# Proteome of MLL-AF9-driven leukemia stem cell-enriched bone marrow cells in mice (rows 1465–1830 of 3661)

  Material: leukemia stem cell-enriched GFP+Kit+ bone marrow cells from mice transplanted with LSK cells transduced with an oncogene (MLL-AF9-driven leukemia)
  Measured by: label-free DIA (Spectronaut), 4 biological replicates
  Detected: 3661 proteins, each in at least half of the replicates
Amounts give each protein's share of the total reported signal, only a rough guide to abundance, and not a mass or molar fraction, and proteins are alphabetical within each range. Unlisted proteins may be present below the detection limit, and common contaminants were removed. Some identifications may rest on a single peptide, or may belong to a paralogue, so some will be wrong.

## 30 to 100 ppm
  Aacs (Acetoacetyl-CoA synthetase)
  Aarsd1 (Alanyl-tRNA editing protein Aarsd1)
  Abce1 (ATP-binding cassette sub-family E member 1)
  Abcf1 (ATP-binding cassette sub-family F member 1)
  Acad9 (Complex I assembly factor ACAD9, mitochondrial)
  Acads (Short-chain specific acyl-CoA dehydrogenase, mitochondrial)
  Acadvl (Very long-chain specific acyl-CoA dehydrogenase, mitochondrial)
  Acot9 (Acyl-coenzyme A thioesterase 9, mitochondrial)
  Acp1 (Low molecular weight phosphotyrosine protein phosphatase)
  Acy1 (Aminoacylase-1)
  Add3 (Gamma-adducin)
  Adissp (Adipose-secreted signaling protein)
  Adsl (Adenylosuccinate lyase)
  Aldh3a2 (Aldehyde dehydrogenase family 3 member A2)
  Alg5 (Dolichyl-phosphate beta-glucosyltransferase)
  Ankrd44 (Serine/threonine-protein phosphatase 6 regulatory ankyrin repeat subunit B)
  Ap1g1 (AP-1 complex subunit gamma-1)
  Ap2a2 (AP-2 complex subunit alpha-2)
  Ap2s1 (AP-2 complex subunit sigma)
  Ap3b1 (AP-3 complex subunit beta-1)
  Apaf1 (Apoptotic protease-activating factor 1)
  Arap2 (Arf-GAP with Rho-GAP domain, ANK repeat and PH domain-containing protein 2)
  Arfgap2 (ADP-ribosylation factor GTPase-activating protein 2)
  Arid1a (AT-rich interactive domain-containing protein 1A)
  Arrb1 (Beta-arrestin-1)
  Aspscr1 (Tether containing UBX domain for GLUT4)
  Atg3 (Ubiquitin-like-conjugating enzyme ATG3)
  Atp13a1 (Endoplasmic reticulum transmembrane helix translocase)
  Atp1b1 (Sodium/potassium-transporting ATPase subunit beta-1)
  Atp5mf (ATP synthase F(0) complex subunit f, mitochondrial)
  Atp5mk (ATP synthase F(0) complex subunit k, mitochondrial)
  Atp6v1f (V-type proton ATPase subunit F)
  Atrx (Transcriptional regulator ATRX)
  Banf1 (Barrier-to-autointegration factor)
  Baz1a (Bromodomain adjacent to zinc finger domain protein 1A)
  Blvrb (Flavin reductase (NADPH))
  Brd4 (Bromodomain-containing protein 4)
  Bri3bp (BRI3-binding protein)
  Brk1 (Protein BRICK1)
  Btk (Tyrosine-protein kinase BTK)
  Carnmt1 (Carnosine N-methyltransferase)
  Casp7 (Caspase-7)
  Ccdc124 (Coiled-coil domain-containing protein 124)
  Ccdc30 (Coiled-coil domain-containing protein 30)
  Ccdc88b (Coiled-coil domain-containing protein 88B)
  Cd47 (Leukocyte surface antigen CD47)
  Cdc23 (Cell division cycle protein 23 homolog)
  Cdc40 (Pre-mRNA-processing factor 17)
  Cdc73 (Parafibromin)
  Cdk2 (Cyclin-dependent kinase 2)
  Cdk4 (Cyclin-dependent kinase 4)
  Cdkn2aip (CDKN2A-interacting protein)
  Cep120 (Centrosomal protein of 120 kDa)
  Ces1d (Carboxylesterase 1D)
  Chmp1a (Charged multivesicular body protein 1a)
  Chmp1b2 (Charged multivesicular body protein 1B2)
  Chmp2a (Charged multivesicular body protein 2a)
  Chordc1 (Cysteine and histidine-rich domain-containing protein 1)
  Chtop (Chromatin target of PRMT1 protein)
  Ckap5 (Cytoskeleton-associated protein 5)
  Clcc1 (Chloride channel CLIC-like protein 1)
  Clec12a (C-type lectin domain family 12 member A)
  Clta (Clathrin light chain A)
  Cnot3 (CCR4-NOT transcription complex subunit 3)
  Cog5 (Conserved oligomeric Golgi complex subunit 5)
  Colgalt1 (Procollagen galactosyltransferase 1)
  Cops3 (COP9 signalosome complex subunit 3)
  Cops4 (COP9 signalosome complex subunit 4)
  Cops5 (COP9 signalosome complex subunit 5)
  Coro1c (Coronin-1C)
  Cpa3 (Mast cell carboxypeptidase A)
  Cpsf3 (Cleavage and polyadenylation specificity factor subunit 3)
  Crkl (Crk-like protein)
  Csnk2a1 (Casein kinase II subunit alpha)
  Cstf1 (Cleavage stimulation factor subunit 1)
  Cstf2 (Cleavage stimulation factor subunit 2)
  Ctps1 (CTP synthase 1)
  Ctsc (Dipeptidyl peptidase 1)
  Cyfip2 (Cytoplasmic FMR1-interacting protein 2)
  Cyria (CYFIP-related Rac1 interactor A)
  Dbr1 (Lariat debranching enzyme)
  Dcxr (L-xylulose reductase)
  Ddx6 (Probable ATP-dependent RNA helicase DDX6)
  Decr1 (2,4-dienoyl-CoA reductase [(3E)-enoyl-CoA-producing], mitochondrial)
  Derpc (Decreased expression in renal and prostate cancer protein)
  Dhrs4 (Dehydrogenase/reductase SDR family member 4)
  Dnajb11 (DnaJ homolog subfamily B member 11)
  Dock10 (Dedicator of cytokinesis protein 10)
  Dpm3 (Dolichol-phosphate mannosyltransferase subunit 3)
  Dpp3 (Dipeptidyl peptidase 3)
  Drg1 (Developmentally-regulated GTP-binding protein 1)
  Dsp (Desmoplakin)
  Dtymk (Thymidylate kinase)
  Dync1i2 (Cytoplasmic dynein 1 intermediate chain 2)
  Dynll2 (Dynein light chain 2, cytoplasmic)
  Dynlrb1 (Dynein light chain roadblock-type 1)
  Ecpas (Proteasome adapter and scaffold protein ECM29)
  Ehd1 (EH domain-containing protein 1)
  Ehd4 (EH domain-containing protein 4)
  Eif3k (Eukaryotic translation initiation factor 3 subunit K)
  Eif3m (Eukaryotic translation initiation factor 3 subunit M)
  Eif4e (Eukaryotic translation initiation factor 4E)
  Eif4g3 (Eukaryotic translation initiation factor 4 gamma 3)
  Eloa (Elongin-A)
  Etfdh (Electron transfer flavoprotein-ubiquinone oxidoreductase, mitochondrial)
  Exoc8 (Exocyst complex component 8)
  Faf1 (FAS-associated factor 1)
  Fam50a (Protein FAM50A)
  Fam98b (Protein FAM98B)
  Farsa (Phenylalanine--tRNA ligase alpha subunit)
  Fcho2 (F-BAR domain only protein 2)
  Flnb (Filamin-B)
  Fnbp1 (Formin-binding protein 1)
  Foxp1 (Forkhead box protein P1)
  Frg1 (Protein FRG1)
  Gak (Cyclin-G-associated kinase)
  Galnt2 (Polypeptide N-acetylgalactosaminyltransferase 2)
  Gapt (Protein GAPT)
  Gapvd1 (GTPase-activating protein and VPS9 domain-containing protein 1)
  Gatad2a (Transcriptional repressor p66 alpha)
  Gatm (Glycine amidinotransferase, mitochondrial)
  Gclm (Glutamate--cysteine ligase regulatory subunit)
  Gga1 (ADP-ribosylation factor-binding protein GGA1)
  Glipr2 (Golgi-associated plant pathogenesis-related protein 1)
  Gmppa (Mannose-1-phosphate guanylyltransferase regulatory subunit alpha)
  Gnas (Guanine nucleotide-binding protein G(s) subunit alpha isoforms short)
  Golga2 (Golgin subfamily A member 2)
  Golga5 (Golgin subfamily A member 5)
  Gorasp2 (Golgi reassembly-stacking protein 2)
  Got1 (Aspartate aminotransferase, cytoplasmic)
  H6pd (GDH/6PGL endoplasmic bifunctional protein)
  Hebp1 (Heme-binding protein 1)
  Hnrnpll (Heterogeneous nuclear ribonucleoprotein L-like)
  Hsd17b10 (3-hydroxyacyl-CoA dehydrogenase type-2)
  Hsd17b4 (Peroxisomal multifunctional enzyme type 2)
  Hsdl1 (Inactive hydroxysteroid dehydrogenase-like protein 1)
  Htatsf1 (17S U2 SnRNP complex component HTATSF1)
  Hypk (Huntingtin-interacting protein K)
  Idh3g (Isocitrate dehydrogenase [NAD] subunit gamma 1, mitochondrial)
  Ipo7 (Importin-7)
  Ipo9 (Importin-9)
  Irak4 (Interleukin-1 receptor-associated kinase 4)
  Irf3 (Interferon regulatory factor 3)
  Itgb1 (Integrin beta-1)
  Itm2b (Integral membrane protein 2B)
  Itsn2 (Intersectin-2)
  Jpt1 (Jupiter microtubule associated homolog 1)
  Kcnab2 (Voltage-gated potassium channel subunit beta-2)
  Kpna2 (Importin subunit alpha-1)
  Lage3 (EKC/KEOPS complex subunit Lage3)
  Larp4b (La-related protein 4B)
  Lima1 (LIM domain and actin-binding protein 1)
  Lmna (Prelamin-A/C)
  Lrch4 (Leucine-rich repeat and calponin homology domain-containing protein 4)
  Lrrc47 (Leucine-rich repeat-containing protein 47)
  Lsm3 (U6 snRNA-associated Sm-like protein LSm3)
  Lsm6 (U6 snRNA-associated Sm-like protein LSm6)
  Lypla1 (Acyl-protein thioesterase 1)
  Manba (Beta-mannosidase)
  Manf (Mesencephalic astrocyte-derived neurotrophic factor)
  Map2k1 (Dual specificity mitogen-activated protein kinase kinase 1)
  Map4 (Microtubule-associated protein 4)
  Mcemp1 (Mast cell-expressed membrane protein 1)
  Me2 (NAD-dependent malic enzyme, mitochondrial)
  Mfap1 (Microfibrillar-associated protein 1)
  Mpp1 (55 kDa erythrocyte membrane protein)
  Mpst (3-mercaptopyruvate sulfurtransferase)
  Mrpl12 (Large ribosomal subunit protein bL12m)
  Mrto4 (mRNA turnover protein 4 homolog)
  Msh2 (DNA mismatch repair protein Msh2)
  Msh5 (MutS protein homolog 5)
  Mtch2 (Mitochondrial carrier homolog 2)
  Mycbp (c-Myc-binding protein)
  Mydgf (Myeloid-derived growth factor)
  Myh1 (Myosin-1)
  Naa50 (N-alpha-acetyltransferase 50)
  Nadk2 (NAD kinase 2, mitochondrial)
  Naga (Alpha-N-acetylgalactosaminidase)
  Napg (Gamma-soluble NSF attachment protein)
  Ncapd2 (Condensin complex subunit 1)
  Ncaph (Condensin complex subunit 2)
  Ncbp3 (Nuclear cap-binding protein subunit 3)
  Nceh1 (Neutral cholesterol ester hydrolase 1)
  Ncln (BOS complex subunit NCLN)
  Ndufa10 (NADH dehydrogenase [ubiquinone] 1 alpha subcomplex subunit 10, mitochondrial)
  Ndufab1 (Acyl carrier protein, mitochondrial)
  Ndufb3 (NADH dehydrogenase [ubiquinone] 1 beta subcomplex subunit 3)
  Ndufb8 (NADH dehydrogenase [ubiquinone] 1 beta subcomplex subunit 8, mitochondrial)
  Ndufs1 (NADH-ubiquinone oxidoreductase 75 kDa subunit, mitochondrial)
  Nfam1 (NFAT activation molecule 1)
  Nifk (MKI67 FHA domain-interacting nucleolar phosphoprotein)
  Nop16 (Nucleolar protein 16)
  Nrdc (Nardilysin)
  Nudt16l1 (Tudor-interacting repair regulator protein)
  Nup50 (Nuclear pore complex protein Nup50)
  Nup88 (Nuclear pore complex protein Nup88)
  Nxf1 (Nuclear RNA export factor 1)
  Ociad1 (OCIA domain-containing protein 1)
  Opa1 (Dynamin-like GTPase OPA1, mitochondrial)
  Osbp (Oxysterol-binding protein 1)
  Oxr1 (Oxidation resistance protein 1)
  Pabpn1 (Polyadenylate-binding protein 2)
  Pak1 (Serine/threonine-protein kinase PAK 1)
  Pak1ip1 (p21-activated protein kinase-interacting protein 1)
  Pcbd2 (Pterin-4-alpha-carbinolamine dehydratase 2)
  Pck2 (Phosphoenolpyruvate carboxykinase [GTP], mitochondrial)
  Pdcd5 (Programmed cell death protein 5)
  Pes1 (Pescadillo homolog)
  Pip4k2a (Phosphatidylinositol 5-phosphate 4-kinase type-2 alpha)
  Plaa (Phospholipase A-2-activating protein)
  Plod3 (Multifunctional procollagen lysine hydroxylase and glycosyltransferase LH3)
  Plpbp (Pyridoxal phosphate homeostasis protein)
  Plrg1 (Pleiotropic regulator 1)
  Pold1 (DNA polymerase delta catalytic subunit)
  Pold3 (DNA polymerase delta subunit 3)
  Polr2a (DNA-directed RNA polymerase II subunit RPB1)
  Polr2d (DNA-directed RNA polymerase II subunit RPB4)
  Ppp1r2 (Protein phosphatase inhibitor 2)
  Ppp1r9b (Neurabin-2)
  Ppp2r2a (Serine/threonine-protein phosphatase 2A 55 kDa regulatory subunit B alpha isoform)
  Ppp4r3b (Serine/threonine-protein phosphatase 4 regulatory subunit 3B)
  Preb (Guanine nucleotide-exchange factor SEC12)
  Prkaa1 (5'-AMP-activated protein kinase catalytic subunit alpha-1)
  Prkar2a (cAMP-dependent protein kinase type II-alpha regulatory subunit)
  Prpf4 (U4/U6 small nuclear ribonucleoprotein Prp4)
  Prps1 (Ribose-phosphate pyrophosphokinase 1)
  Psmb5 (Proteasome subunit beta type-5)
  Psmb9 (Proteasome subunit beta type-9)
  Psmd9 (26S proteasome non-ATPase regulatory subunit 9)
  Psme3 (Proteasome activator complex subunit 3)
  Psmg1 (Proteasome assembly chaperone 1)
  Ptgr2 (Prostaglandin reductase 2)
  Ptpn18 (Tyrosine-protein phosphatase non-receptor type 18)
  Ptpn7 (Tyrosine-protein phosphatase non-receptor type 7)
  Pum3 (Pumilio homolog 3)
  Pura (Transcriptional activator protein Pur-alpha)
  Purb (Transcriptional regulator protein Pur-beta)
  Pym1 (Partner of Y14 and mago)
  Rab35 (Ras-related protein Rab-35)
  Rab44 (Ras-related protein Rab-44)
  Rab4b (Ras-related protein Rab-4B)
  Rab5if (GEL complex subunit OPTI)
  Rab6a (Ras-related protein Rab-6A)
  Rab9a (Ras-related protein Rab-9A)
  Rae1 (mRNA export factor)
  Ramac (RNA guanine-N7 methyltransferase activating subunit)
  Rap2b (Ras-related protein Rap-2b)
  Rbbp7 (Histone-binding protein RBBP7)
  Rcor1 (REST corepressor 1)
  Reps1 (RalBP1-associated Eps domain-containing protein 1)
  Rfc1 (Replication factor C subunit 1)
  Rfc4 (Replication factor C subunit 4)
  Rgs10 (Regulator of G-protein signaling 10)
  Ripk1 (Receptor-interacting serine/threonine-protein kinase 1)
  Rnaseh2a (Ribonuclease H2 subunit A)
  Rnaseh2b (Ribonuclease H2 subunit B)
  Rnf213 (E3 ubiquitin-protein ligase RNF213)
  Rock1 (Rho-associated protein kinase 1)
  Rpl39 (Large ribosomal subunit protein eL39)
  Rprd1b (Regulation of nuclear pre-mRNA domain-containing protein 1B)
  Rrp12 (RRP12-like protein)
  Runx2 (Runt-related transcription factor 2)
  Sacm1l (Phosphatidylinositol-3-phosphatase SAC1)
  Sar1a (Small COPII coat GTPase SAR1A)
  Sar1b (Small COPII coat GTPase SAR1B)
  Sash3 (SAM and SH3 domain-containing protein 3)
  Scamp2 (Secretory carrier-associated membrane protein 2)
  Scfd1 (Sec1 family domain-containing protein 1)
  Scly (Selenocysteine lyase)
  Sec11a (Signal peptidase complex catalytic subunit SEC11A)
  Sec23a (Protein transport protein Sec23A)
  Sec23ip (SEC23-interacting protein)
  Sec31a (Protein transport protein Sec31A)
  Sel1l (Protein sel-1 homolog 1)
  Sephs1 (Selenide, water dikinase 1)
  Sephs2 (Selenide, water dikinase 2)
  Septin2 (Septin-2)
  Serf2 (Small EDRK-rich factor 2)
  Serpina7 (Thyroxine-binding globulin)
  Serpinc1 (Antithrombin-III)
  Sf3a2 (Splicing factor 3A subunit 2)
  Sgpp1 (Sphingosine-1-phosphate phosphatase 1)
  Sh3bgrl (Adapter Sh3bgrl)
  Sin3a (Paired amphipathic helix protein Sin3a)
  Slc25a13 (Electrogenic aspartate/glutamate antiporter SLC25A13, mitochondrial)
  Slc25a22/Slc25a18 (Mitochondrial glutamate carrier 1)
  Slc35f3 (Solute carrier family 35 member F3)
  Slc39a11 (Zinc transporter ZIP11)
  Slc39a7 (Zinc transporter SLC39A7)
  Smarcb1 (SWI/SNF-related matrix-associated actin-dependent regulator of chromatin subfamily B member 1)
  Smarce1 (SWI/SNF-related matrix-associated actin-dependent regulator of chromatin subfamily E member 1)
  Smchd1 (Structural maintenance of chromosomes flexible hinge domain-containing protein 1)
  Sms (Spermine synthase)
  Smu1 (WD40 repeat-containing protein SMU1)
  Snap23 (Synaptosomal-associated protein 23)
  Snap29 (Synaptosomal-associated protein 29)
  Snrpc (U1 small nuclear ribonucleoprotein C)
  Snrpe (Small nuclear ribonucleoprotein E)
  Snx1 (Sorting nexin-1)
  Snx2 (Sorting nexin-2)
  Snx5 (Sorting nexin-5)
  Sorl1 (Sortilin-related receptor)
  Srprb (Signal recognition particle receptor subunit beta)
  Srsf10 (Serine/arginine-rich splicing factor 10)
  Ssbp1 (Single-stranded DNA-binding protein, mitochondrial)
  Ssr3 (Translocon-associated protein subunit gamma)
  Ssr4 (Translocon-associated protein subunit delta)
  Stat5b (Signal transducer and activator of transcription 5B)
  Stk10 (Serine/threonine-protein kinase 10)
  Surf4 (Surfeit locus protein 4)
  Svip (Small VCP/p97-interacting protein)
  Synj2bp (Synaptojanin-2-binding protein)
  Tacc1 (Transforming acidic coiled-coil-containing protein 1)
  Taok3 (Serine/threonine-protein kinase TAO3)
  Tap2 (Antigen peptide transporter 2)
  Tax1bp1 (Tax1-binding protein 1 homolog)
  Tbc1d2 (TBC1 domain family member 2A)
  Tbl1xr1 (F-box-like/WD repeat-containing protein TBL1XR1)
  Tcea1 (Transcription elongation factor A protein 1)
  Tekt1 (Tektin-1)
  Tia1 (Cytotoxic granule associated RNA binding protein TIA1)
  Timm10 (Mitochondrial import inner membrane translocase subunit Tim10)
  Timm13 (Mitochondrial import inner membrane translocase subunit Tim13)
  Timm44 (Mitochondrial import inner membrane translocase subunit TIM44)
  Timm50 (Mitochondrial import inner membrane translocase subunit TIM50)
  Timm9 (Mitochondrial import inner membrane translocase subunit Tim9)
  Tk1 (Thymidine kinase, cytosolic)
  Tmed5 (Transmembrane emp24 domain-containing protein 5)
  Tmem14c (Transmembrane protein 14C)
  Tmem214 (Transmembrane protein 214)
  Top2b (DNA topoisomerase 2-beta)
  Tpp2 (Tripeptidyl-peptidase 2)
  Tra2a (Transformer-2 protein homolog alpha)
  Trappc2l (Trafficking protein particle complex subunit 2-like protein)
  Trmt2a (tRNA (uracil-5-)-methyltransferase homolog A)
  Tsg101 (Tumor susceptibility gene 101 protein)
  Tsga10 (Testis-specific gene 10 protein)
  Tsn (Translin)
  Txlna (Alpha-taxilin)
  Txndc17 (Thioredoxin domain-containing protein 17)
  Ubap2l (Ubiquitin-associated protein 2-like)
  Ubtf (Nucleolar transcription factor 1)
  Ufm1 (Ubiquitin-fold modifier 1)
  Uqcrb (Cytochrome b-c1 complex subunit 7)
  Usp15 (Ubiquitin carboxyl-terminal hydrolase 15)
  Usp25 (Ubiquitin carboxyl-terminal hydrolase 25)
  Usp39 (Ubiquitin carboxyl-terminal hydrolase 39)
  Usp47 (Ubiquitin carboxyl-terminal hydrolase 47)
  Usp8 (Ubiquitin carboxyl-terminal hydrolase 8)
  Vac14 (Protein VAC14 homolog)
  Vapb (Vesicle-associated membrane protein-associated protein B)
  Vma22 (Vacuolar ATPase assembly protein VMA22)
  Vps26a (Vacuolar protein sorting-associated protein 26A)
  Vwa5a (von Willebrand factor A domain-containing protein 5A)
  Wars1 (Tryptophan--tRNA ligase, cytoplasmic)
  Wdr12 (Ribosome biogenesis protein WDR12)
  Xab2 (Pre-mRNA-splicing factor SYF1)
  Xpo1 (Exportin-1)
  Zbtb8os (Protein archease)
  Zc3h11a (Zinc finger CCCH domain-containing protein 11A)
  Zc3h18 (Zinc finger CCCH domain-containing protein 18)
  Zdhhc20 (Palmitoyltransferase ZDHHC20)
  Zfand2b (AN1-type zinc finger protein 2B)
  Znf148 (Zinc finger protein 148)
  Znf207 (BUB3-interacting and GLEBS motif-containing protein ZNF207)
  Znf830 (Zinc finger protein 830)